== rha-2, Putative ATP-dependent RNA helicase rha-2, Caenorhabditis elegans ==

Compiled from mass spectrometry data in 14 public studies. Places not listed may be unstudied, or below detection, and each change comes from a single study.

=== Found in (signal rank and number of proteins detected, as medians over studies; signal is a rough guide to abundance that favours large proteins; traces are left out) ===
gonad | no. 1300 of 2500 (1 study)
whole animal | no. 1800 of 5000 (3 studies, 1700 to 2200)
L4 larva | no. 2100 of 6000 (1 study)
young adult | no. 2000 of 5200 (2 studies, 1600 to 2500)
larva | no. 2200 of 3300 (1 study)
whole body | no. 2800 of 5200 (4 studies, 2200 to 3400)
whole organism | no. 3000 of 4800 (2 studies, 2600 to 3300)

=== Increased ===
L3 larvae (exiting dauer) vs dauer larvae — whole daf-2(e1370) mutant Caenorhabditis elegans larvae — quantified only in L3 larva (n=3)

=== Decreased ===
cisplatin (300 ug/ml, 6 h) vs untreated — 1-day-old adult Caenorhabditis elegans wild-type worms — 1.4× (n=4)

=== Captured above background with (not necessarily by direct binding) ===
Sip1 pull-down vs pre-immune serum control, at 20 °C — antiserum co-immunoprecipitations from lysate of mixed-stage Caenorhabditis elegans worms — 3.5× (n=3)
Hsp16.2 pull-down vs pre-immune serum control, at 20 °C — antiserum co-immunoprecipitations from lysate of mixed-stage Caenorhabditis elegans worms — 8.7× (n=3)

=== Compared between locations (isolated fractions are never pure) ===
gonad vs intestine, tissue pooled from five worms — Caenorhabditis elegans — 8.4× higher (n=4)